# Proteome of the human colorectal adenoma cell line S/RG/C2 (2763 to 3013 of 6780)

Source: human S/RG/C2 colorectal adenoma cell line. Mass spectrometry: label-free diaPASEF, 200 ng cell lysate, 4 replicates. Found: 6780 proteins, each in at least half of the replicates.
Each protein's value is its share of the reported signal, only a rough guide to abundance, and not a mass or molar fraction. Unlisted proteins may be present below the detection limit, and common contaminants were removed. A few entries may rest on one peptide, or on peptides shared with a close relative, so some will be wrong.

FOSL2 [P15408]: 48 ppm; DCP1A [Q9NPI6]: 48 ppm; ACSS2 [Q9NR19]: 48 ppm; PSMB3 [P49720]: 48 ppm; TRABD [Q9H4I3]: 48 ppm; PPAT [Q06203]: 48 ppm; TAP1 [Q03518]: 48 ppm; GALNT12 [Q8IXK2]: 48 ppm; ATG9A [Q7Z3C6]: 47 ppm; EIF3E [P60228]: 47 ppm; RTF1 [Q92541]: 47 ppm; RBM27 [Q9P2N5]: 47 ppm; ADPGK [Q9BRR6]: 47 ppm; LPCAT4 [Q643R3]: 47 ppm; CARMIL1 [Q5VZK9]: 47 ppm; UMPS [P11172]: 47 ppm; RAD21 [O60216]: 47 ppm; OSBP [P22059]: 47 ppm.
TOM1L1 [O75674]: 47 ppm; PSMC4 [P43686]: 47 ppm; COQ5 [Q5HYK3]: 47 ppm; PUS1 [Q9Y606]: 47 ppm; KIF5B [P33176]: 47 ppm; TSFM [P43897]: 47 ppm; QPRT [Q15274]: 47 ppm; ABCF2 [Q9UG63]: 47 ppm; OAS1 [P00973]: 47 ppm; NAA38 [Q9BRA0]: 47 ppm; CMAS [Q8NFW8]: 47 ppm; PDCL3 [Q9H2J4]: 47 ppm; MRPL32 [Q9BYC8]: 47 ppm; GLT8D1 [Q68CQ7]: 47 ppm; DKC1 [O60832]: 47 ppm; SNX2 [O60749]: 47 ppm; KCT2 [Q8NC54]: 47 ppm; RPL35 [P42766]: 47 ppm.
GOSR1 [O95249]: 47 ppm; YIPF6 [Q96EC8]: 47 ppm; NT5C [Q8TCD5]: 46 ppm; UCK2 [Q9BZX2]: 46 ppm; SEC24C [P53992]: 46 ppm; MRPL34 [Q9BQ48]: 46 ppm; YARS2 [Q9Y2Z4]: 46 ppm; GBA2 [Q9HCG7]: 46 ppm; GCN1 [Q92616]: 46 ppm; FKBP15 [Q5T1M5]: 46 ppm; FCGBP [Q9Y6R7]: 46 ppm; INAVA [Q3KP66]: 46 ppm; IDH3G [P51553]: 46 ppm; FTL [P02792]: 46 ppm; ZC3H11A [O75152]: 46 ppm; SSR3 [Q9UNL2]: 46 ppm; FRK [P42685]: 46 ppm; XPO1 [O14980]: 46 ppm.
RCL1 [Q9Y2P8]: 46 ppm; CBLL1 [Q75N03]: 46 ppm; NXPE1 [Q8N323]: 46 ppm; SLBP [Q14493]: 45 ppm; ZC3HAV1 [Q7Z2W4]: 45 ppm; TRIM25 [Q14258]: 45 ppm; SZRD1 [Q7Z422]: 45 ppm; PDCD4 [Q53EL6]: 45 ppm; RBM25 [P49756]: 45 ppm; TTC23L [Q6PF05]: 45 ppm; TMX2 [Q9Y320]: 45 ppm; ANKRD22 [Q5VYY1]: 45 ppm; ZNF703 [Q9H7S9]: 45 ppm; RBCK1 [Q9BYM8]: 45 ppm; MRPL57 [Q9BQC6]: 45 ppm; MAN1A1 [P33908]: 45 ppm; SEZ6L2 [Q6UXD5]: 45 ppm; AGFG2 [O95081]: 45 ppm.
PKN2 [Q16513]: 45 ppm; ITPRID2 [P28290]: 45 ppm; DPP9 [Q86TI2]: 45 ppm; RERE [Q9P2R6]: 45 ppm; TCF20 [Q9UGU0]: 45 ppm; RCC2 [Q9P258]: 45 ppm; RAB5A [P20339]: 45 ppm; PISD [Q9UG56]: 45 ppm; UBA6 [A0AVT1]: 45 ppm; NUP214 [P35658]: 45 ppm; EPS8L2 [Q9H6S3]: 45 ppm; SKIC8 [Q9GZS3]: 45 ppm; QTRT1 [Q9BXR0]: 45 ppm; PFKP [Q01813]: 45 ppm; C1GALT1 [Q9NS00]: 45 ppm; MIEF1 [L0R8F8]: 45 ppm; TIMM22 [Q9Y584]: 45 ppm; ITPR3 [Q14573]: 45 ppm.
STX10 [O60499]: 45 ppm; NPLOC4 [Q8TAT6]: 45 ppm; STAMBP [O95630]: 45 ppm; MRPL1 [Q9BYD6]: 45 ppm; FUNDC2 [Q9BWH2]: 45 ppm; BZW2 [Q9Y6E2]: 45 ppm; ATP13A1 [Q9HD20]: 45 ppm; FNBP1L [Q5T0N5]: 45 ppm; TMT1A [Q9H8H3]: 45 ppm; UBE2G1 [P62253]: 45 ppm; GOLGA3 [Q08378]: 45 ppm; GAPVD1 [Q14C86]: 44 ppm; SNX4 [O95219]: 44 ppm; GPATCH11 [Q8N954]: 44 ppm; TSG101 [Q99816]: 44 ppm; SUPT7L [O94864]: 44 ppm; SLC16A1 [P53985]: 44 ppm; ERBIN [Q96RT1]: 44 ppm.
ITM2C [Q9NQX7]: 44 ppm; EHD1 [Q9H4M9]: 44 ppm; MRPS35 [P82673]: 44 ppm; SCAMP4 [Q969E2]: 44 ppm; CTDP1 [Q9Y5B0]: 44 ppm; MBD3 [O95983]: 44 ppm; SCOC [A0A0C4DGB0]: 44 ppm; PPIC [P45877]: 44 ppm; PSPH [P78330]: 44 ppm; SRP72 [O76094]: 44 ppm; FAM174A [Q8TBP5]: 44 ppm; USP7 [Q93009]: 44 ppm; EIF5B [O60841]: 44 ppm; RDH14 [Q9HBH5]: 44 ppm; SNX9 [Q9Y5X1]: 44 ppm; METAP1 [P53582]: 44 ppm; SNTB1 [Q13884]: 44 ppm; HMGCS1 [Q01581]: 44 ppm.
TRIM2 [Q9C040]: 44 ppm; CLDN12 [P56749]: 44 ppm; TSR2 [Q969E8]: 44 ppm; RNF7 [Q9UBF6]: 44 ppm; P4HA2 [O15460]: 44 ppm; SCFD1 [Q8WVM8]: 44 ppm; GYG1 [P46976]: 44 ppm; B3GAT3 [O94766]: 44 ppm; CNPY4 [Q8N129]: 44 ppm; SYTL2 [A0A0U1RR07]: 44 ppm; CASP6 [P55212]: 44 ppm; HUWE1 [Q7Z6Z7]: 44 ppm; PRKAA1 [Q13131]: 44 ppm; UBR7 [Q8N806]: 44 ppm; MIPEP [Q99797]: 43 ppm; PRNP [P04156]: 43 ppm; AKR7A2 [O43488]: 43 ppm; BPHL [Q86WA6]: 43 ppm.
BORCS6 [Q96GS4]: 43 ppm; FGD4 [Q96M96]: 43 ppm; PPIL3 [Q9H2H8]: 43 ppm; STRN3 [Q13033]: 43 ppm; PPM1A [P35813]: 43 ppm; ATP6AP2 [O75787]: 43 ppm; NDUFA11 [Q86Y39]: 43 ppm; MGAT4B [Q9UQ53]: 43 ppm; TACO1 [Q9BSH4]: 43 ppm; NCKAP1 [Q9Y2A7]: 43 ppm; UNC45A [Q9H3U1]: 43 ppm; OR4L1 [Q8NH43]: 43 ppm; EDC4 [Q6P2E9]: 43 ppm; HGH1 [Q9BTY7]: 43 ppm; PLXNA2 [O75051]: 43 ppm; COX7B [P24311]: 43 ppm; DCAF7 [P61962]: 43 ppm; CCAR2 [Q8N163]: 43 ppm.
GUK1 [Q16774]: 43 ppm; DCAF8 [Q5TAQ9]: 43 ppm; CD276 [Q5ZPR3]: 43 ppm; MEPCE [Q7L2J0]: 43 ppm; TSPAN13 [O95857]: 43 ppm; EMC6 [Q9BV81]: 43 ppm; ITM2B [Q9Y287]: 43 ppm; COMMD5 [Q9GZQ3]: 43 ppm; ITSN2 [Q9NZM3]: 43 ppm; RGS3 [P49796]: 43 ppm; BBLN [Q9BUW7]: 43 ppm; YTHDC1 [Q96MU7]: 43 ppm; RNF128 [Q8TEB7]: 43 ppm; SLC35B2 [Q8TB61]: 43 ppm; LEMD2 [Q8NC56]: 43 ppm; ARHGAP1 [Q07960]: 43 ppm; DOHH [Q9BU89]: 43 ppm; POLR3K [Q9Y2Y1]: 43 ppm.
CSNK1G3 [Q9Y6M4]: 43 ppm; IGF2BP3 [O00425]: 43 ppm; STING1 [Q86WV6]: 42 ppm; PABPC4 [Q13310]: 42 ppm; SUN2 [Q9UH99]: 42 ppm; RPA2 [P15927]: 42 ppm; IRF2BPL [Q9H1B7]: 42 ppm; NRF1 [Q16656]: 42 ppm; NHSL1 [Q5SYE7]: 42 ppm; IFNGR1 [P15260]: 42 ppm; GGT6 [Q6P531]: 42 ppm; BORCS8 [Q96FH0]: 42 ppm; MRPL35 [Q9NZE8]: 42 ppm; BCL2L12 [Q9HB09]: 42 ppm; NCBP1 [Q09161]: 42 ppm; RBM26 [Q5T8P6]: 42 ppm; GALK1 [P51570]: 42 ppm; ATPAF1 [Q5TC12]: 42 ppm.
UBXN4 [Q92575]: 42 ppm; HRAS [P01112]: 42 ppm; STRN [O43815]: 42 ppm; GAK [O14976]: 42 ppm; PFKL [P17858]: 42 ppm; TMED2 [Q15363]: 42 ppm; SUMF1 [Q8NBK3]: 42 ppm; ARSD [P51689]: 42 ppm; PPM1B [O75688]: 42 ppm; CDK5RAP3 [Q96JB5]: 42 ppm; KLF5 [Q13887]: 42 ppm; JMJD8 [Q96S16]: 42 ppm; VLDLR [P98155]: 42 ppm; TOP2B [Q02880]: 42 ppm; CALB2 [P22676]: 42 ppm; MAN1B1 [Q9UKM7]: 42 ppm; FAM171A1 [Q5VUB5]: 42 ppm; RAB43 [Q86YS6]: 42 ppm.
BTD [P43251]: 42 ppm; HMGCS2 [P54868]: 42 ppm; SH3GLB2 [Q9NR46]: 42 ppm; BOP1 [Q14137]: 42 ppm; SLC12A6 [Q9UHW9]: 42 ppm; BABAM1 [Q9NWV8]: 41 ppm; DHODH [Q02127]: 41 ppm; ACAD8 [Q9UKU7]: 41 ppm; RNF2 [Q99496]: 41 ppm; CTPS1 [P17812]: 41 ppm; C19orf12 [Q9NSK7]: 41 ppm; ANK3 [Q12955]: 41 ppm; MGAT1 [P26572]: 41 ppm; RMDN1 [Q96DB5]: 41 ppm; DENND4C [Q5VZ89]: 41 ppm; ACYP1 [P07311]: 41 ppm; CRIP1 [P50238]: 41 ppm; TGFBI [Q15582]: 41 ppm.
TANK [Q92844]: 41 ppm; PITPNB [P48739]: 41 ppm; ESRP1 [Q6NXG1]: 41 ppm; UNK [Q9C0B0]: 41 ppm; IL13RA1 [P78552]: 41 ppm; SMAP1 [Q8IYB5]: 41 ppm; XRCC4 [Q13426]: 41 ppm; FLAD1 [Q8NFF5]: 41 ppm; NT5E [P21589]: 41 ppm; MYO18A [Q92614]: 41 ppm; CDKN1B [P46527]: 41 ppm; PSMB9 [P28065]: 40 ppm; PRP4K [Q13523]: 40 ppm; PPP1R14D [Q9NXH3]: 40 ppm; DUSP12 [Q9UNI6]: 40 ppm; NADK2 [Q4G0N4]: 40 ppm; MTCH2 [Q9Y6C9]: 40 ppm.